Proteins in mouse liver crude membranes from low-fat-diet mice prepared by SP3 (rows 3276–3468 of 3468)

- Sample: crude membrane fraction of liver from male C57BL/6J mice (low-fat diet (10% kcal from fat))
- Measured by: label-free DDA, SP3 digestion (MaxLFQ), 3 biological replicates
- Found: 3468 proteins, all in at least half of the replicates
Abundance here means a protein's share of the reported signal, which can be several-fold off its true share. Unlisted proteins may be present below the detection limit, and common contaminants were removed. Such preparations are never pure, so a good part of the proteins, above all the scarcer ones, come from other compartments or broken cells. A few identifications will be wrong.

3276. Zfand6 (AN1-type zinc finger protein 6) [Q9DCH6]	5 ppm, known location: cytoplasm
3277. Mapkapk2 (MAP kinase-activated protein kinase 2) [P49138]	5 ppm, found in 2 of 3, known location: cytoplasm and nucleus
3278. Afg1l (AFG1-like ATPase) [Q3V384]	5 ppm, known location: mitochondrion
3279. Elac2 (Zinc phosphodiesterase ELAC protein 2) [Q80Y81]	5 ppm, found in 2 of 3, known location: mitochondrion and nucleus
3280. Ampd2 (AMP deaminase 2) [Q9DBT5]	5 ppm
3281. Pank1 (Pantothenate kinase 1) [Q8K4K6]	5 ppm, found in 2 of 3, known location: nucleus and nucleolus
3282. Dnajc1 (DnaJ homolog subfamily C member 1) [Q61712]	5 ppm, found in 2 of 3, known location: endoplasmic reticulum and nucleus
3283. Itgb3 (Integrin beta-3) [O54890]	4.9 ppm, known location: cell membrane and cell projection
3284. Icmt (Protein-S-isoprenylcysteine O-methyltransferase) [Q9EQK7]	4.9 ppm, found in 2 of 3, known location: endoplasmic reticulum
3285. Washc3 (WASH complex subunit 3) [Q9CR27]	4.9 ppm, found in 2 of 3, known location: early endosome
3286. Rpa1 (Replication protein A 70 kDa DNA-binding subunit) [Q8VEE4]	4.9 ppm, found in 2 of 3, known location: nucleus and pml body
3287. Tor1a (Torsin-1A) [Q9ER39]	4.9 ppm, found in 2 of 3, known location: endoplasmic reticulum and nucleus
3288. Acyp2 (Acylphosphatase-2) [P56375]	4.8 ppm, found in 2 of 3
3289. Fbn1 (Fibrillin-1) [Q61554]	4.8 ppm, found in 2 of 3, known location: secreted and extracellular space
3290. Nid1 (Nidogen-1) [P10493]	4.8 ppm, found in 2 of 3, known location: secreted and extracellular space
3291. Fgf1 (Fibroblast growth factor 1) [P61148]	4.8 ppm, found in 2 of 3, known location: secreted and cytoplasm
3292. Eif2d (Eukaryotic translation initiation factor 2D) [Q61211]	4.8 ppm, found in 2 of 3, known location: cytoplasm
3293. Pdp2 ([Pyruvate dehydrogenase [acetyl-transferring]]-phosphatase 2, mitochondrial) [Q504M2]	4.8 ppm, known location: mitochondrion
3294. Ptprc (Receptor-type tyrosine-protein phosphatase C) [P06800]	4.8 ppm, found in 2 of 3, known location: cell membrane and membrane raft
3295. Phospho1 (Phosphoethanolamine/phosphocholine phosphatase) [Q8R2H9]	4.8 ppm, found in 2 of 3, known location: extracellular vesicle
3296. Agfg1 (Arf-GAP domain and FG repeat-containing protein 1) [Q8K2K6]	4.8 ppm, found in 2 of 3, known location: nucleus and cytoplasmic vesicle
3297. Cyp2c38 (Cytochrome P450 2C38) [P56655]	4.7 ppm, found in 2 of 3, known location: endoplasmic reticulum and microsome membrane
3298. Pts (6-pyruvoyl tetrahydrobiopterin synthase) [Q9R1Z7]	4.7 ppm
3299. Acot9 (Acyl-coenzyme A thioesterase 9, mitochondrial) [Q9R0X4]	4.7 ppm, found in 2 of 3, known location: mitochondrion
3300. Tars2 (Threonine--tRNA ligase, mitochondrial) [Q3UQ84]	4.7 ppm, found in 2 of 3, known location: mitochondrion
3301. Itgav (Integrin alpha-V) [P43406]	4.7 ppm, known location: cell membrane and cell junction
3302. Etfrf1 (Electron transfer flavoprotein regulatory factor 1) [Q91V16]	4.7 ppm, known location: mitochondrion
3303. Alg9 (Alpha-1,2-mannosyltransferase ALG9) [Q8VDI9]	4.7 ppm, found in 2 of 3, known location: endoplasmic reticulum
3304. Stx18 (Syntaxin-18) [Q8VDS8]	4.7 ppm, found in 2 of 3, known location: endoplasmic reticulum and Golgi
3305. Gtpbp1 (GTP-binding protein 1) [O08582]	4.7 ppm, found in 2 of 3, known location: cytoplasm
3306. Aspa (Aspartoacylase) [Q8R3P0]	4.7 ppm, found in 2 of 3, known location: cytoplasm and nucleus
3307. Pnkp (Bifunctional polynucleotide phosphatase/kinase) [Q9JLV6]	4.7 ppm, found in 2 of 3, known location: nucleus
3308. Clec2d (C-type lectin domain family 2 member D) [Q91V08]	4.6 ppm, found in 2 of 3, known location: cell membrane
3309. Golga5 (Golgin subfamily A member 5) [Q9QYE6]	4.6 ppm, known location: Golgi
3310. Ptgr1 (Prostaglandin reductase 1) [Q91YR9]	4.6 ppm, known location: cytoplasm
3311. Supt16h (FACT complex subunit SPT16) [Q920B9]	4.6 ppm, known location: nucleus and chromosome
3312. Dync1li2 (Cytoplasmic dynein 1 light intermediate chain 2) [Q6PDL0]	4.6 ppm, found in 2 of 3, known location: cytoplasm and cytoskeleton
3313. Lims1 (LIM and senescent cell antigen-like-containing domain protein 1) [Q99JW4]	4.6 ppm, found in 2 of 3, known location: cell junction and focal adhesion
3314. Tmx4 (Thioredoxin-related transmembrane protein 4) [Q8C0L0]	4.5 ppm, found in 2 of 3, known location: nucleus and endoplasmic reticulum
3315. Gpr89 (Golgi pH regulator) [Q8BS95]	4.5 ppm, found in 2 of 3, known location: Golgi
3316. Khdrbs3 (KH domain-containing, RNA-binding, signal transduction-associated protein 3) [Q9R226]	4.5 ppm, known location: nucleus
3317. Nhlrc2 (NHL repeat-containing protein 2) [Q8BZW8]	4.4 ppm, known location: cytoplasm and cytosol
3318. Bpnt2 (Golgi-resident adenosine 3',5'-bisphosphate 3'-phosphatase) [Q80V26]	4.4 ppm, found in 2 of 3, known location: Golgi
3319. Kpna2 (Importin subunit alpha-1) [P52293]	4.4 ppm, found in 2 of 3, known location: cytoplasm and nucleus
3320. Yipf6 (Protein YIPF6) [Q8BR70]	4.4 ppm, found in 2 of 3, known location: Golgi
3321. Prpf31 (U4/U6 small nuclear ribonucleoprotein Prp31) [Q8CCF0]	4.4 ppm, found in 2 of 3, known location: nucleus and cajal body
3322. Chmp6 (Charged multivesicular body protein 6) [P0C0A3]	4.4 ppm, found in 2 of 3, known location: endomembrane system and endosome membrane
3323. Smpd1 (Sphingomyelin phosphodiesterase) [Q04519]	4.4 ppm, found in 2 of 3, known location: lysosome and lipid droplet
3324. Nmnat1 (Nicotinamide/nicotinic acid mononucleotide adenylyltransferase 1) [Q9EPA7]	4.3 ppm, found in 2 of 3, known location: nucleus and cytoplasm
3325. Epb41l1 (Band 4.1-like protein 1) [Q9Z2H5]	4.3 ppm, found in 2 of 3, known location: cytoplasm and cytoskeleton
3326. Palld (Palladin) [Q9ET54]	4.3 ppm, known location: cytoplasm and cytoskeleton
3327. Vps35l (VPS35 endosomal protein-sorting factor-like) [Q8BWQ6]	4.3 ppm, known location: membrane and endosome
3328. Carm1 (Histone-arginine methyltransferase CARM1) [Q9WVG6]	4.3 ppm, found in 2 of 3, known location: nucleus and cytoplasm
3329. Wdtc1 (WD and tetratricopeptide repeats protein 1) [Q80ZK9]	4.3 ppm, found in 2 of 3
3330. Bloc1s3 (Biogenesis of lysosome-related organelles complex 1 subunit 3) [Q5U5M8]	4.2 ppm, found in 2 of 3, known location: cytoplasm
3331. Adprh (ADP-ribosylhydrolase ARH1) [P54923]	4.2 ppm, found in 2 of 3
3332. Brap (BRCA1-associated protein) [Q99MP8]	4.2 ppm, found in 2 of 3, known location: cytoplasm
3333. Sntb2 (Beta-2-syntrophin) [Q61235]	4.2 ppm, found in 2 of 3, known location: membrane and cytoplasmic vesicle
3334. Mif4gd (MIF4G domain-containing protein) [Q3UBZ5]	4.2 ppm, found in 2 of 3, known location: cytoplasm and nucleus
3335. Gjb2 (Gap junction beta-2 protein) [Q00977]	4.2 ppm, found in 2 of 3, known location: cell membrane and cell junction
3336. Polr2c (DNA-directed RNA polymerase II subunit RPB3) [P97760]	4.1 ppm, found in 2 of 3, known location: nucleus
3337. Polr2a (DNA-directed RNA polymerase II subunit RPB1) [P08775]	4.1 ppm, known location: nucleus and cytoplasm
3338. Plrg1 (Pleiotropic regulator 1) [Q922V4]	4.1 ppm, found in 2 of 3, known location: nucleus
3339. Uba2 (SUMO-activating enzyme subunit 2) [Q9Z1F9]	4.1 ppm, found in 2 of 3, known location: cytoplasm and nucleus
3340. Basp1 (Brain acid soluble protein 1) [Q91XV3]	4.1 ppm, known location: cell membrane and cell projection
3341. Cnot9 (CCR4-NOT transcription complex subunit 9) [Q9JKY0]	4.1 ppm, found in 2 of 3, known location: nucleus and cytoplasm
3342. Sumf1 (Formylglycine-generating enzyme) [Q8R0F3]	4.1 ppm, found in 2 of 3, known location: endoplasmic reticulum
3343. Larp4b (La-related protein 4B) [Q6A0A2]	4.1 ppm, known location: cytoplasm and cytosol
3344. Ctnnbl1 (Beta-catenin-like protein 1) [Q9CWL8]	4 ppm, found in 2 of 3, known location: nucleus
3345. Aaas (Aladin) [P58742]	4 ppm, found in 2 of 3, known location: nucleus and nuclear pore complex
3346. Abcg8 (ATP-binding cassette sub-family G member 8) [Q9DBM0]	4 ppm, found in 2 of 3, known location: cell membrane and apical cell membrane
3347. Afm (Afamin) [O89020]	3.9 ppm, found in 2 of 3, known location: secreted
3348. Ado (2-aminoethanethiol dioxygenase) [Q6PDY2]	3.9 ppm
3349. Prkcb (Protein kinase C beta type) [P68404]	3.9 ppm, found in 2 of 3, known location: cytoplasm and nucleus
3350. Ddx42 (ATP-dependent RNA helicase DDX42) [Q810A7]	3.9 ppm, found in 2 of 3, known location: cytoplasm and nucleus
3351. Pex39 (Peroxisomal biogenesis factor 39) [Q9D727]	3.8 ppm, found in 2 of 3, known location: peroxisome
3352. Bckdk (Branched-chain alpha-ketoacid dehydrogenase kinase) [O55028]	3.8 ppm, found in 2 of 3, known location: mitochondrion
3353. Sun2 (SUN domain-containing protein 2) [Q8BJS4]	3.8 ppm, found in 2 of 3, known location: nucleus and endosome membrane
3354. Ube2j1 (Ubiquitin-conjugating enzyme E2 J1) [Q9JJZ4]	3.8 ppm, found in 2 of 3, known location: endoplasmic reticulum
3355. Hdac6 (Protein deacetylase HDAC6) [Q9Z2V5]	3.8 ppm, found in 2 of 3, known location: cytoplasm and cytoskeleton
3356. Pik3r4 (Phosphoinositide 3-kinase regulatory subunit 4) [Q8VD65]	3.7 ppm, found in 2 of 3, known location: late endosome and cytoplasmic vesicle
3357. Kank2 (KN motif and ankyrin repeat domain-containing protein 2) [Q8BX02]	3.7 ppm, found in 2 of 3, known location: cytoplasm and mitochondrion
3358. Gdap2 (Ganglioside-induced differentiation-associated protein 2) [Q9DBL2]	3.7 ppm, found in 2 of 3
3359. Rbms1 (RNA-binding motif, single-stranded-interacting protein 1) [Q91W59]	3.7 ppm, found in 2 of 3, known location: nucleus
3360. Nudt9 (ADP-ribose pyrophosphatase, mitochondrial) [Q8BVU5]	3.7 ppm, found in 2 of 3, known location: mitochondrion
3361. Psmg3 (Proteasome assembly chaperone 3) [Q9CZH3]	3.7 ppm, found in 2 of 3
3362. Srrm2 (Serine/arginine repetitive matrix protein 2) [Q8BTI8]	3.7 ppm, known location: nucleus
3363. Fnta (Protein farnesyltransferase/geranylgeranyltransferase type-1 subunit alpha) [Q61239]	3.7 ppm, found in 2 of 3
3364. Stat2 (Signal transducer and activator of transcription 2) [Q9WVL2]	3.7 ppm, found in 2 of 3, known location: cytoplasm and nucleus
3365. F13b (Coagulation factor XIII B chain) [Q07968]	3.6 ppm, found in 2 of 3, known location: secreted
3366. Ythdf2 (YTH domain-containing family protein 2) [Q91YT7]	3.6 ppm, found in 2 of 3, known location: cytoplasm and cytosol
3367. Ndufaf7 (Protein arginine methyltransferase NDUFAF7, mitochondrial) [Q9CWG8]	3.5 ppm, found in 2 of 3, known location: mitochondrion
3368. Ybx3 (Y-box-binding protein 3) [Q9JKB3]	3.5 ppm, found in 2 of 3, known location: cytoplasm and nucleus
3369. Nup54 (Nuclear pore complex protein Nup54) [Q8BTS4]	3.5 ppm, found in 2 of 3, known location: nucleus and nuclear pore complex
3370. Ppme1 (Protein phosphatase methylesterase 1) [Q8BVQ5]	3.5 ppm
3371. Ate1 (Arginyl-tRNA--protein transferase 1) [Q9Z2A5]	3.5 ppm, found in 2 of 3, known location: nucleus and cytoplasm
3372. Pik3c2a (Phosphatidylinositol 4-phosphate 3-kinase C2 domain-containing subunit alpha) [Q61194]	3.4 ppm, found in 2 of 3, known location: cell membrane and cytoplasmic vesicle
3373. Atp9a (Probable phospholipid-transporting ATPase IIA) [O70228]	3.4 ppm, found in 2 of 3, known location: early endosome membrane and recycling endosome membrane
3374. Yap1 (Transcriptional coactivator YAP1) [P46938]	3.4 ppm, found in 2 of 3, known location: cytoplasm and nucleus
3375. Adam10 (Disintegrin and metalloproteinase domain-containing protein 10) [O35598]	3.4 ppm, known location: cell membrane and Golgi
3376. Tmem176b (Transmembrane protein 176B) [Q9R1Q6]	3.4 ppm, found in 2 of 3, known location: nucleus
3377. Dym (Dymeclin) [Q8CHY3]	3.4 ppm, found in 2 of 3, known location: cytoplasm and Golgi
3378. Ciao2b (Cytosolic iron-sulfur assembly component 2B) [Q9D187]	3.4 ppm, found in 2 of 3, known location: nucleus and cytoplasm
3379. Ptpn1 (Tyrosine-protein phosphatase non-receptor type 1) [P35821]	3.3 ppm, found in 2 of 3, known location: endoplasmic reticulum
3380. Itch (E3 ubiquitin-protein ligase Itchy) [Q8C863]	3.3 ppm, found in 2 of 3, known location: cell membrane and cytoplasm
3381. Enpp4 (Bis(5'-adenosyl)-triphosphatase enpp4) [Q8BTJ4]	3.3 ppm, found in 2 of 3, known location: cell membrane
3382. Ppp4c (Serine/threonine-protein phosphatase 4 catalytic subunit) [P97470]	3.3 ppm, known location: cytoplasm and nucleus
3383. Cnp (2',3'-cyclic-nucleotide 3'-phosphodiesterase) [P16330]	3.3 ppm, found in 2 of 3, known location: membrane and melanosome
3384. Exosc7 (Exosome complex exonuclease RRP42) [Q9D0M0]	3.3 ppm, found in 2 of 3, known location: nucleus and nucleolus
3385. S100a9 (Protein S100-A9) [P31725]	3.3 ppm, found in 2 of 3, known location: secreted and cytoplasm
3386. Atxn7l3b (Ataxin-7-like protein 3B) [Q3UD01]	3.3 ppm, found in 2 of 3, known location: cytoplasm
3387. Pecam1 (Platelet endothelial cell adhesion molecule) [Q08481]	3.3 ppm, found in 2 of 3, known location: cell membrane and membrane raft
3388. Slc30a10 (Calcium/manganese antiporter SLC30A10) [Q3UVU3]	3.3 ppm, known location: cell membrane and Golgi
3389. Atp1a2 (Sodium/potassium-transporting ATPase subunit alpha-2) [Q6PIE5]	3.3 ppm, found in 2 of 3, known location: membrane and cell membrane
3390. Rdh10 (Retinol dehydrogenase 10) [Q8VCH7]	3.2 ppm, found in 2 of 3, known location: microsome membrane and endoplasmic reticulum
3391. Smarca2 (SWI/SNF-related matrix-associated actin-dependent regulator of chromatin subfamily A member 2) [Q6DIC0]	3.2 ppm, found in 2 of 3, known location: nucleus
3392. Arfgef2 (Brefeldin A-inhibited guanine nucleotide-exchange protein 2) [A2A5R2]	3.2 ppm, found in 2 of 3, known location: cytoplasm and membrane
3393. Entpd1 (Ectonucleoside triphosphate diphosphohydrolase 1) [P55772]	3.2 ppm, found in 2 of 3, known location: membrane and caveola
3394. Hdgfl2 (Hepatoma-derived growth factor-related protein 2) [Q3UMU9]	3.2 ppm, found in 2 of 3, known location: cytoplasm and nucleus
3395. Siae (Sialate O-acetylesterase) [P70665]	3.2 ppm, found in 2 of 3, known location: lysosome and cytoplasm
3396. Gns (N-acetylglucosamine-6-sulfatase) [Q8BFR4]	3.2 ppm, found in 2 of 3, known location: lysosome
3397. Slc25a47 (Solute carrier family 25 member 47) [Q6IS41]	3.2 ppm, found in 2 of 3, known location: mitochondrion
3398. Plcb3 (1-phosphatidylinositol 4,5-bisphosphate phosphodiesterase beta-3) [P51432]	3.1 ppm, known location: cytoplasm and membrane
3399. Rab8b (Ras-related protein Rab-8B) [P61028]	3.1 ppm, found in 2 of 3, known location: cell membrane and cytoplasmic vesicle
3400. Itih3 (Inter-alpha-trypsin inhibitor heavy chain H3) [Q61704]	3.1 ppm, found in 2 of 3, known location: secreted
3401. Mcrip2 (MAPK regulated corepressor interacting protein 2) [Q9CQB2]	3.1 ppm, found in 2 of 3, known location: cytoplasm and stress granule
3402. Pltp (Phospholipid transfer protein) [P55065]	3 ppm, found in 2 of 3, known location: secreted and nucleus
3403. Rnmt (mRNA cap guanine-N(7) methyltransferase) [Q9D0L8]	3 ppm, known location: nucleus
3404. Washc5 (WASH complex subunit 5) [Q8C2E7]	3 ppm, found in 2 of 3, known location: cytoplasm and cytosol
3405. Dhx58 (ATP-dependent RNA helicase DHX58) [Q99J87]	2.9 ppm, found in 2 of 3, known location: cytoplasm
3406. Ano10 (Anoctamin-10) [Q8BH79]	2.9 ppm, found in 2 of 3, known location: cell membrane
3407. Brk1 (Protein BRICK1) [Q91VR8]	2.9 ppm, found in 2 of 3, known location: cytoplasm and cytoskeleton
3408. Rock1 (Rho-associated protein kinase 1) [P70335]	2.9 ppm, found in 2 of 3, known location: cytoplasm and cytoskeleton
3409. Trappc12 (Trafficking protein particle complex subunit 12) [Q8K2L8]	2.9 ppm, found in 2 of 3, known location: endoplasmic reticulum and nucleus
3410. Mff (Mitochondrial fission factor) [Q6PCP5]	2.8 ppm, known location: mitochondrion and peroxisome
3411. Cgnl1 (Cingulin-like protein 1) [Q6AW69]	2.8 ppm, found in 2 of 3, known location: cell junction and tight junction
3412. Gak (Cyclin-G-associated kinase) [Q99KY4]	2.8 ppm, found in 2 of 3, known location: cytoplasm and perinuclear region
3413. Thbs1 (Thrombospondin-1) [P35441]	2.8 ppm, found in 2 of 3, known location: secreted and cell surface
3414. Exosc5 (Exosome complex component RRP46) [Q9CRA8]	2.8 ppm, found in 2 of 3, known location: nucleus and nucleolus
3415. Thoc5 (THO complex subunit 5 homolog) [Q8BKT7]	2.7 ppm, found in 2 of 3, known location: nucleus and cytoplasm
3416. Pdzd11 (PDZ domain-containing protein 11) [Q9CZG9]	2.7 ppm, found in 2 of 3, known location: cytoplasm and cell junction
3417. Amy1 (Alpha-amylase 1) [P00687]	2.7 ppm, found in 2 of 3, known location: secreted
3418. Ppfibp1 (Liprin-beta-1) [Q8C8U0]	2.7 ppm, known location: cytoplasm and cell cortex
3419. Snapin (SNARE-associated protein Snapin) [Q9Z266]	2.6 ppm, found in 2 of 3, known location: membrane and cytoplasm
3420. Lrrc40 (Leucine-rich repeat-containing protein 40) [Q9CRC8]	2.6 ppm, found in 2 of 3
3421. Nup133 (Nuclear pore complex protein Nup133) [Q8R0G9]	2.5 ppm, known location: nucleus and nuclear pore complex
3422. Cars2 (Probable cysteine--tRNA ligase, mitochondrial) [Q8BYM8]	2.5 ppm, found in 2 of 3, known location: mitochondrion
3423. Akap8 (A-kinase anchor protein 8) [Q9DBR0]	2.5 ppm, found in 2 of 3, known location: nucleus and nucleolus
3424. Exoc8 (Exocyst complex component 8) [Q6PGF7]	2.5 ppm, found in 2 of 3, known location: cytoplasm and perinuclear region
3425. Hpca (Neuron-specific calcium-binding protein hippocalcin) [P84075]	2.5 ppm, found in 2 of 3, known location: cytoplasm and cytosol
3426. Slc44a2 (Choline transporter-like protein 2) [Q8BY89]	2.5 ppm, found in 2 of 3, known location: cell membrane and mitochondrion
3427. Cstf2 (Cleavage stimulation factor subunit 2) [Q8BIQ5]	2.5 ppm, found in 2 of 3, known location: nucleus
3428. Vasp (Vasodilator-stimulated phosphoprotein) [P70460]	2.5 ppm, found in 2 of 3, known location: cytoplasm and cytoskeleton
3429. Rhoc (Rho-related GTP-binding protein RhoC) [Q62159]	2.5 ppm, known location: cell membrane and cleavage furrow
3430. Clcn3 (H(+)/Cl(-) exchange transporter 3) [P51791]	2.5 ppm, found in 2 of 3, known location: cytoplasmic vesicle and secretory vesicle membrane
3431. Ube2o ((E3-independent) E2 ubiquitin-conjugating enzyme UBE2O) [Q6ZPJ3]	2.4 ppm, found in 2 of 3, known location: cytoplasm and nucleus
3432. Sh3bgrl2 (SH3 domain-binding glutamic acid-rich-like protein 2) [Q8BG73]	2.4 ppm, found in 2 of 3, known location: nucleus
3433. Acmsd (2-amino-3-carboxymuconate-6-semialdehyde decarboxylase) [Q8R519]	2.4 ppm, found in 2 of 3
3434. Abca1 (Phospholipid-transporting ATPase ABCA1) [P41233]	2.4 ppm, found in 2 of 3, known location: cell membrane and endosome
3435. Pyroxd2 (Pyridine nucleotide-disulfide oxidoreductase domain-containing protein 2) [Q3U4I7]	2.4 ppm, found in 2 of 3, known location: mitochondrion
3436. Ythdf1 (YTH domain-containing family protein 1) [P59326]	2.3 ppm, found in 2 of 3, known location: cytoplasm and p-body
3437. Dhx30 (ATP-dependent RNA helicase DHX30) [Q99PU8]	2.3 ppm, found in 2 of 3, known location: cytoplasm and mitochondrion
3438. Csrp2 (Cysteine and glycine-rich protein 2) [P97314]	2.2 ppm, found in 2 of 3, known location: nucleus
3439. Cdkn1b (Cyclin-dependent kinase inhibitor 1B) [P46414]	2.1 ppm, found in 2 of 3, known location: nucleus and cytoplasm
3440. Pigt (GPI-anchor transamidase component PIGT) [Q8BXQ2]	2.1 ppm, found in 2 of 3, known location: endoplasmic reticulum
3441. Ezr (Ezrin) [P26040]	2.1 ppm, known location: apical cell membrane and cell projection
3442. Tns2 (Tensin-2) [Q8CGB6]	2.1 ppm, found in 2 of 3, known location: cell junction and focal adhesion
3443. Rilp (Rab-interacting lysosomal protein) [Q5ND29]	2.1 ppm, found in 2 of 3, known location: late endosome membrane and lysosome
3444. Isca1 (Iron-sulfur cluster assembly 1 homolog, mitochondrial) [Q9D924]	2.1 ppm, found in 2 of 3, known location: mitochondrion
3445. Wdr18 (WD repeat-containing protein 18) [Q4VBE8]	2 ppm, found in 2 of 3, known location: nucleus and nucleolus
3446. Rft1 (Man(5)GlcNAc(2)-PP-dolichol translocation protein RFT1) [Q8C3B8]	2 ppm, found in 2 of 3, known location: endoplasmic reticulum
3447. Eml4 (Echinoderm microtubule-associated protein-like 4) [Q3UMY5]	2 ppm, found in 2 of 3, known location: cytoplasm and cytoskeleton
3448. Nop2 (28S rRNA (cytosine-C(5))-methyltransferase) [Q922K7]	2 ppm, found in 2 of 3, known location: nucleus and nucleolus
3449. Dpep1 (Dipeptidase 1) [P31428]	1.9 ppm, found in 2 of 3, known location: apical cell membrane and cell projection
3450. Cpsf3 (Cleavage and polyadenylation specificity factor subunit 3) [Q9QXK7]	1.8 ppm, found in 2 of 3, known location: nucleus
3451. Cpn1 (Carboxypeptidase N catalytic chain) [Q9JJN5]	1.8 ppm, found in 2 of 3, known location: secreted and extracellular space
3452. C1rl (Complement C1r subcomponent-like protein) [Q3UZ09]	1.8 ppm, found in 2 of 3, known location: secreted
3453. Tmem176a (Transmembrane protein 176A) [Q9DCS1]	1.7 ppm, known location: membrane
3454. Ssu72 (RNA polymerase II subunit A C-terminal domain phosphatase SSU72) [Q9CY97]	1.7 ppm, found in 2 of 3, known location: nucleus and cytoplasm
3455. Bag1 (BAG family molecular chaperone regulator 1) [Q60739]	1.7 ppm, found in 2 of 3, known location: nucleus and cytoplasm
3456. Rnf5 (E3 ubiquitin-protein ligase RNF5) [O35445]	1.6 ppm, found in 2 of 3, known location: cell membrane and mitochondrion
3457. Prkca (Protein kinase C alpha type) [P20444]	1.6 ppm, found in 2 of 3, known location: cytoplasm and cell membrane
3458. Daam1 (Disheveled-associated activator of morphogenesis 1) [Q8BPM0]	1.6 ppm, found in 2 of 3, known location: cytoplasm and cytoskeleton
3459. Pip4k2b (Phosphatidylinositol 5-phosphate 4-kinase type-2 beta) [Q80XI4]	1.5 ppm, found in 2 of 3, known location: endoplasmic reticulum and cell membrane
3460. Nfic (Nuclear factor 1 C-type) [P70255]	1.5 ppm, found in 2 of 3, known location: nucleus
3461. Ppp4r2 (Serine/threonine-protein phosphatase 4 regulatory subunit 2) [Q0VGB7]	1.5 ppm, found in 2 of 3, known location: cytoplasm and cytoskeleton
3462. Tmem143 (Transmembrane protein 143) [Q8VD26]	1.5 ppm, known location: membrane
3463. Uprt (Uracil phosphoribosyltransferase homolog) [B1AVZ0]	1.4 ppm, found in 2 of 3, known location: cytoplasm and nucleus
3464. Dnajc10 (DnaJ homolog subfamily C member 10) [Q9DC23]	1.4 ppm, found in 2 of 3, known location: endoplasmic reticulum
3465. Vps33a (Vacuolar protein sorting-associated protein 33A) [Q9D2N9]	1.3 ppm, found in 2 of 3, known location: cytoplasmic vesicle and late endosome membrane
3466. Fam83h (Protein FAM83H) [Q148V8]	1.1 ppm, found in 2 of 3, known location: cytoplasm and cytoskeleton
3467. Cdkn2aip (CDKN2A-interacting protein) [Q8BI72]	1.1 ppm, found in 2 of 3, known location: nucleus and nucleoplasm
3468. Kti12 (Protein KTI12 homolog) [Q9D1R2]	0.87 ppm, found in 2 of 3